**UBTF (Nucleolar transcription factor 1), Homo sapiens (entries 1 to 230 of 922)**

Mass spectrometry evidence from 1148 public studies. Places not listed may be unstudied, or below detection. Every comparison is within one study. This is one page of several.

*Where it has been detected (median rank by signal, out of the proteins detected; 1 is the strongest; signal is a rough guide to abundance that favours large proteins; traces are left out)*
  embryoid bodies [rank 90 of 7200 (1 study)]
  pancreatic stroma [rank 49 of 2000 (1 study)]
  K029A cells [rank 190 of 6600 (1 study)]
  JJN-3 cells [rank 220 of 8400 (1 study)]
  iPSC-derived neural cells [rank 230 of 8300 (1 study)]
  NALM-6 cells [rank 240 of 8100 (1 study)]
  NCI-H929 cells [rank 260 of 8500 (1 study)]
  MCF7 and T47D cells [rank 260 of 7400 (1 study)]
  osteosarcoma cells [rank 260 of 7100 (1 study)]
  ovarian clear cell carcinoma cells [rank 250 of 6100 (1 study)]
  iPSC-derived neuronal cells [rank 280 of 7600 (1 study)]
  1BR3-hTERT cells [rank 290 of 7400 (1 study)]
  MEL202 R625G-DEG cells [rank 300 of 7900 (1 study)]
  SEM cells [rank 330 of 8100 (1 study)]
  CD4+CCR6+ T cells [rank 270 of 5000 (1 study)]
  stem cell-derived cerebral organoids [rank 280 of 5600 (1 study)]
  cancer cell lines [rank 320 of 6900 (2 studies, 180 to 470)]
  MAST109 cells [rank 370 of 8700 (1 study)]
  RC-K8 cells [rank 350 of 7800 (1 study)]
  TEX cells [rank 340 of 6800 (1 study)]
  HLE-B3 cells [rank 310 of 4600 (1 study)]
  giant cell tumor of bone cells [rank 390 of 7000 (1 study)]
  RD cells (Homo sapiens with Enterovirus A71) [rank 240 of 2600 (1 study)]
  SNU-C5 cells (Homo sapiens with Escherichia coli) [rank 450 of 9100 (1 study)]
  proximal tubular epithelial cells [rank 390 of 6400 (1 study)]
  SNU-C5 cells [rank 430 of 8000 (1 study)]
  Ewing sarcoma xenograft tumors (Homo sapiens with Mus musculus) [rank 370 of 5600 (1 study)]
  TIG-3 cells [rank 410 of 6700 (1 study)]
  T2 cells [rank 350 of 4700 (1 study)]
  A549 cells (Homo sapiens with Simian adenovirus Y25 with Severe acute respiratory syndrome coronavirus 2) [rank 410 of 6400 (1 study)]
  cervical squamous cell carcinoma cells [rank 420 of 6300 (1 study)]
  iPSC-derived cardioids [rank 360 of 4600 (1 study)]
  fibroblasts (Homo sapiens with Human betaherpesvirus 5) [rank 440 of 6900 (1 study)]
  KCNR cells [rank 510 of 8700 (1 study)]
  CHME3 cells [rank 340 of 3800 (1 study)]
  Mast97 cells [rank 530 of 8700 (1 study)]
  OCI-Ly1 cells [rank 510 of 7900 (1 study)]
  BT-20 cells [rank 520 of 8100 (1 study)]
  naive pluripotent stem cells [rank 380 of 4300 (1 study)]
  HaCaT cells (Homo sapiens with Human alphaherpesvirus 1) [rank 450 of 5800 (1 study)]
  D283 Med cells [rank 580 of 9600 (1 study)]
  CD34+ hematopoietic stem/progenitor cells [rank 500 of 7000 (1 study)]
  OV231 cells [rank 520 of 7200 (1 study)]
  Hep3B2.1-7 cells [rank 500 of 6600 (1 study)]
  BT-549 cells [rank 520 of 7000 (3 studies, 370 to 2000)]
  KMS-34 cells [rank 420 of 4700 (1 study)]
  mesangial cells [rank 520 of 6800 (1 study)]
  thymus [rank 350 of 3100 (1 study)]
  KM12L4a cells [rank 470 of 5600 (1 study)]
  naive T cells [rank 470 of 5400 (1 study)]
  pericytes (Homo sapiens with Severe acute respiratory syndrome coronavirus 2) [rank 520 of 6500 (1 study)]
  N/TERT-1 keratinocytes [rank 540 of 6900 (1 study)]
  embryonic stem cells [rank 550 of 7100 (6 studies, 180 to 1800)]
  hESC-derived organoids [rank 560 of 7200 (1 study)]
  Huh7 cells (Homo sapiens with MERS coronavirus) [rank 550 of 6900 (1 study)]
  pericytes (Homo sapiens with Human immunodeficiency virus 1 with Severe acute respiratory syndrome coronavirus 2) [rank 550 of 6500 (1 study)]
  SNU-423 cells [rank 560 of 6600 (1 study)]
  CD4+ T cells [rank 500 of 5200 (4 studies, 360 to 1100)]
  renal proximal tubular epithelial cells [rank 600 of 7500 (1 study)]
  renal proximal tubular epithelial cells (Homo sapiens with BK polyomavirus) [rank 610 of 7500 (1 study)]
  peripheral blood mononuclear cells [rank 540 of 5900 (5 studies, 310 to 1700)]
  memory T cells [rank 530 of 5500 (1 study)]
  iPSC-derived cardiac cells [rank 600 of 6800 (1 study)]
  urothelial cells [rank 640 of 7500 (1 study)]
  NCI-H1568 cells [rank 630 of 7200 (1 study)]
  LNCaP AI cells [rank 610 of 6700 (1 study)]
  urothelial cells (Homo sapiens with BK polyomavirus) [rank 650 of 7500 (1 study)]
  MD55A3 cells [rank 660 of 7700 (1 study)]
  KBM-7 cells [rank 670 of 7500 (1 study)]
  OPM-2 cells [rank 690 of 8100 (1 study)]
  naive B cells [rank 440 of 3300 (2 studies, 390 to 490)]
  Ewing sarcoma cells [rank 660 of 7300 (1 study)]
  Merkel cell carcinoma xenograft tumor (Homo sapiens with Mus musculus) [rank 810 of 11000 (1 study)]
  HK-2 cells (Homo sapiens with Severe acute respiratory syndrome coronavirus 2) [rank 520 of 4300 (1 study)]
  LP-1 cells [rank 710 of 8100 (1 study)]
  SF188 cells [rank 420 of 2800 (1 study)]
  CD8+ CAR-T cells [rank 630 of 6400 (1 study)]
  SU-DIPGXIII cells [rank 410 of 2600 (1 study)]
  IGROV1 cells [rank 580 of 5200 (1 study)]
  synovial membrane [rank 670 of 7000 (1 study)]
  medulloblastoma tumor [rank 730 of 8300 (1 study)]
  medulloblastoma [rank 700 of 7700 (2 studies)]
  U1 cells (Homo sapiens with Human immunodeficiency virus 1) [rank 640 of 6400 (1 study)]
  acute myeloid leukemia cells [rank 530 of 4300 (1 study)]
  skin tumor [rank 650 of 6500 (1 study)]
  B cells [rank 440 of 2900 (3 studies, 85 to 1300)]
  Huh7 cells (Homo sapiens with SARS coronavirus) [rank 670 of 6500 (1 study)]
  T-ALL cells [rank 580 of 4800 (2 studies, 350 to 810)]
  HMC3 cells [rank 770 of 8100 (2 studies, 610 to 920)]
  tumor [rank 670 of 6200 (1 study)]
  astrocytes (Homo sapiens with Human immunodeficiency virus 1 with Severe acute respiratory syndrome coronavirus 2) [rank 640 of 5600 (1 study)]
  double-positive cells [rank 670 of 5800 (1 study)]
  LM2 cells [rank 760 of 7400 (1 study)]
  neurons [rank 670 of 5800 (1 study)]
  92-1 cells [rank 490 of 2900 (1 study)]
  gastric cancer cell lines [rank 780 of 7500 (1 study)]
  293T cells (Homo sapiens with Severe acute respiratory syndrome coronavirus 2) [rank 790 of 7600 (1 study)]
  A549 cells (Homo sapiens with Human adenovirus C serotype 5) [rank 680 of 5600 (1 study)]
  KG-1a cells [rank 700 of 6000 (1 study)]
  AC16 cells (Homo sapiens with Severe acute respiratory syndrome coronavirus 2) [rank 600 of 4400 (1 study)]
  IMR-32 cells [rank 520 of 3200 (1 study)]
  A549-ACE2 cells (Homo sapiens with Severe acute respiratory syndrome coronavirus 2) [rank 690 of 5700 (3 studies, 300 to 1500)]
  H1299 cells [rank 710 of 5900 (2 studies, 120 to 1300)]
  induced regulatory T cells [rank 540 of 3500 (1 study)]
  SD-1 cells [rank 700 of 5700 (1 study)]
  peripheral blood leukocytes [rank 590 of 4100 (1 study)]
  PEO1 cells [rank 740 of 6300 (1 study)]
  A549-hACE2 cells (Homo sapiens with Severe acute respiratory syndrome coronavirus 2) [rank 760 of 6700 (1 study)]
  pericytes [rank 750 of 6500 (1 study)]
  A549-hACE2 cells [rank 770 of 6700 (1 study)]
  SET-2 cells [rank 730 of 5900 (1 study)]
  A549-ACE2 cells [rank 710 of 5700 (3 studies, 280 to 1600)]
  LS180 cells [rank 990 of 11000 (1 study)]
  Hs 578T cells [rank 720 of 5800 (1 study)]
  CD3+ T cells [rank 530 of 3100 (1 study)]
  ventricular zone [rank 480 of 2600 (1 study)]
  PLB-985 cells [rank 740 of 5900 (1 study)]
  fibroblasts (Homo sapiens with Murine respirovirus) [rank 820 of 7300 (1 study)]
  NCI-H2030 cells [rank 730 of 5600 (2 studies, 440 to 1000)]
  Jurkat cells [rank 780 of 6200 (17 studies, middle half 660 to 940)]
  SKOV3-IP1 cells [rank 790 of 6300 (1 study)]
  KG-1 cells [rank 780 of 6000 (1 study)]
  nasal mucosa [rank 630 of 4000 (1 study)]
  spleen [rank 570 of 3200 (1 study)]
  SK-N-BE(2) cells (Homo sapiens with Human alphaherpesvirus 3) [rank 750 of 5600 (1 study)]
  EOL-1 cells [rank 770 of 5900 (1 study)]
  induced pluripotent stem cells [rank 840 of 7000 (20 studies, middle half 690 to 1300)]
  KYSE-270 cells [rank 930 of 8300 (1 study)]
  iPSC-derived astrocytes (Homo sapiens with JC polyomavirus) [rank 890 of 7600 (1 study)]
  osteoblasts [rank 860 of 7100 (1 study)]
  451Lu cells [rank 650 of 4000 (1 study)]
  mobilized peripheral blood CD34+ cells [rank 940 of 8300 (1 study)]
  SK-BR-3 cells [rank 770 of 5600 (3 studies, 400 to 1500)]
  RPMI-8226 cells [rank 810 of 6200 (2 studies, 480 to 1100)]
  HFFF2 cells [rank 850 of 6700 (1 study)]
  CHP-212 cells [rank 450 of 1900 (1 study)]
  ME-1 cells [rank 790 of 5800 (1 study)]
  LUHMES cells [rank 720 of 4700 (2 studies, 570 to 860)]
  pancreatic neuroendocrine neoplasm [rank 870 of 7000 (1 study)]
  peripheral blood AML blasts [rank 780 of 5500 (1 study)]
  C-28/I2 cells [rank 650 of 3800 (1 study)]
  pluripotent stem cell-derived neurons [rank 680 of 4100 (1 study)]
  neural progenitor cells [rank 860 of 6500 (4 studies, 720 to 880)]
  ML-2 cells [rank 810 of 5800 (1 study)]
  CD34+ bone marrow cells [rank 690 of 4100 (1 study)]
  conventional CD4+ T cells [rank 590 of 3000 (1 study)]
  ERα-CALUX cells [rank 740 of 4700 (1 study)]
  HEK293T cells (Homo sapiens with Severe acute respiratory syndrome coronavirus 2) [rank 790 of 5200 (1 study)]
  astrocytes (Homo sapiens with Severe acute respiratory syndrome coronavirus 2) [rank 810 of 5600 (1 study)]
  HL-60 cells [rank 740 of 4500 (6 studies, 400 to 1200)]
  choroid plexus organoids [rank 870 of 6300 (1 study)]
  craniopharyngioma [rank 660 of 3600 (1 study)]
  MOLT-4 cells [rank 820 of 5600 (2 studies, 580 to 1100)]
  T cells [rank 680 of 3700 (5 studies, 460 to 1100)]
  CD8+ T cells [rank 510 of 2100 (3 studies, 350 to 640)]
  RS4;11 cells [rank 860 of 5800 (1 study)]
  activated CD4+ T cells [rank 660 of 3400 (1 study)]
  GP2d cells [rank 890 of 6200 (1 study)]
  Mono-Mac-6 cells [rank 880 of 6000 (1 study)]
  bone marrow mesenchymal stem cells [rank 840 of 5500 (2 studies, 620 to 1100)]
  SK-N-SH cells (Homo sapiens with Severe acute respiratory syndrome coronavirus 2) [rank 780 of 4600 (1 study)]
  iPSC-derived podocytes [rank 670 of 3400 (1 study)]
  22Rv1 cells [rank 830 of 5100 (8 studies, middle half 710 to 1400)]
  U937 cells [rank 850 of 5400 (6 studies, 320 to 1800)]
  1321N1 cells [rank 1200 of 11000 (1 study)]
  HD-MB03 cells [rank 770 of 4300 (2 studies, 630 to 900)]
  cortical organoids [rank 810 of 4900 (4 studies, 680 to 1600)]
  THP-1 macrophages (Homo sapiens with Vaccinia virus) [rank 990 of 7200 (1 study)]
  peripheral blood leukemia cells [rank 890 of 5600 (3 studies, 800 to 1000)]
  neuroblastoma cells [rank 610 of 2700 (2 studies, 400 to 830)]
  SH-SY5Y cells [rank 1000 of 7100 (15 studies, middle half 600 to 1200)]
  NB1 cells [rank 1100 of 8300 (2 studies, 760 to 1400)]
  pancreatic cancer cells [rank 940 of 6300 (3 studies, 870 to 1500)]
  HFFF-TERT fibroblasts (Homo sapiens with Human betaherpesvirus 5) [rank 1000 of 7000 (2 studies, 710 to 1300)]
  SIG-M5 cells [rank 910 of 5800 (1 study)]
  SK-MEL-28 cells [rank 1000 of 7000 (2 studies, 920 to 1100)]
  trophectoderm-like cells [rank 1100 of 8600 (1 study)]
  PL-21 cells [rank 910 of 5700 (1 study)]
  kidney organoids [rank 750 of 3800 (2 studies, 390 to 1100)]
  Calu-3 cells [rank 1000 of 7400 (2 studies, 670 to 1400)]
  pancreatic tumor [rank 1100 of 8200 (2 studies)]
  cortical plate [rank 620 of 2600 (1 study)]
  A673 cells [rank 930 of 5900 (2 studies, 880 to 980)]
  MM6 cells [rank 940 of 5900 (1 study)]
  prostate cancer cells [rank 1000 of 7100 (3 studies, 590 to 1200)]
  293T cells [rank 900 of 5400 (2 studies, 800 to 1000)]
  HFFF2 cells (Homo sapiens with Human betaherpesvirus 5) [rank 1000 of 6800 (1 study)]
  bone marrow plasma cells [rank 860 of 4900 (2 studies, 740 to 990)]
  mesenchymal stem cells [rank 1000 of 6900 (2 studies, 620 to 1400)]
  NB4 cells [rank 860 of 4900 (2 studies, 740 to 980)]
  T-REx-293 cells [rank 1000 of 7100 (2 studies, 910 to 1200)]
  cerebral organoids [rank 910 of 5400 (9 studies, middle half 620 to 1200)]
  HSB-2 cells [rank 710 of 3300 (1 study)]
  LS174T cells [rank 850 of 4700 (2 studies, 560 to 1100)]
  Ishikawa cells [rank 910 of 5400 (2 studies, 120 to 1700)]
  ALL-SIL cells [rank 720 of 3300 (1 study)]
  SK-N-SH cells [rank 720 of 3300 (1 study)]
  CCRF-CEM cells [rank 760 of 3600 (1 study)]
  P12-ICHIKAWA cells [rank 720 of 3300 (1 study)]
  SUM159PT cells [rank 940 of 5600 (6 studies, 420 to 1800)]
  HMy2.C1R cells [rank 1100 of 7700 (1 study)]
  AML cells [rank 970 of 5700 (3 studies, 900 to 1700)]
  urothelial tumoroids [rank 800 of 3800 (1 study)]
  Ramos cells [rank 870 of 4500 (5 studies, 740 to 2800)]
  kidney tubular epithelial cells [rank 1200 of 9200 (1 study)]
  MCF7-TR cells [rank 720 of 3100 (1 study)]
  HCT116 cells [rank 940 of 5300 (33 studies, middle half 840 to 1400)]
  OCI-AML5 cells [rank 990 of 5900 (1 study)]
  MOLT-16 cells [rank 750 of 3400 (1 study)]
  HPB-ALL cells [rank 740 of 3200 (1 study)]
  SK-OV-3 cells [rank 860 of 4400 (4 studies, 560 to 960)]
  HEK293 cells [rank 1000 of 5900 (48 studies, middle half 770 to 1400)]
  brain organoids (Homo sapiens with Oropouche virus) [rank 950 of 5200 (1 study)]
  regulatory T cells [rank 730 of 3100 (1 study)]
  chronic lymphocytic leukemia cells [rank 810 of 3800 (3 studies, 640 to 1600)]
  A549 cells [rank 1000 of 6200 (27 studies, middle half 640 to 1400)]
  AMO-1 cells [rank 830 of 3900 (2 studies, 490 to 1200)]
  MDA-MB-435 cells [rank 590 of 2000 (1 study)]
  MDA-MB-231-LM2 cells [rank 990 of 5600 (1 study)]
  JeKo-1 cells [rank 980 of 5500 (1 study)]
  A-498 cells [rank 970 of 5300 (2 studies, 600 to 1300)]
  MM.1S cells [rank 990 of 5600 (8 studies, middle half 550 to 1500)]
  BT40 cells [rank 900 of 4600 (1 study)]
  HT-29 cells [rank 1100 of 7100 (6 studies, 310 to 1800)]
  PNT1A cells [rank 970 of 5300 (1 study)]
  SK-N-BE(2) cells [rank 1100 of 6600 (2 studies, 670 to 1500)]
  pluripotent stem cells [rank 1000 of 5600 (1 study)]
  HEL92.1.7 cells [rank 1000 of 5800 (1 study)]
  midbrain organoids [rank 880 of 4400 (2 studies, 620 to 1100)]
  TT cells [rank 1200 of 8100 (1 study)]